# Trimethylamine-related metabolites in serum of gestating germ-free mice given a fecal microbiota transplant

Germ-free female mice were colonized with gut microbes by fecal transplant. Their serum was measured with a targeted assay for choline, carnitine, betaine, creatinine and trimethylamine N-oxide (TMAO). Gut bacteria turn dietary choline and carnitine into trimethylamine, which the liver oxidizes to TMAO. These animals are the standard-chow control group of a study testing Lactobacillus plantarum supplementation during gestation.

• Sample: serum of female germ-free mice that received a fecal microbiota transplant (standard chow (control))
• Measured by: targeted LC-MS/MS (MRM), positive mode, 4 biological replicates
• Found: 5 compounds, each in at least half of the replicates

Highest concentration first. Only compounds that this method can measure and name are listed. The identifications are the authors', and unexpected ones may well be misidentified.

1. Choline
2. Carnitine
3. Betaine
4. Creatinine
5. TMAO

TMAO, the microbial–hepatic end product, makes up a far smaller share than its precursors choline and carnitine and the related osmolyte betaine. Serum choline can rise after blood is drawn, so its high rank may partly reflect sample handling.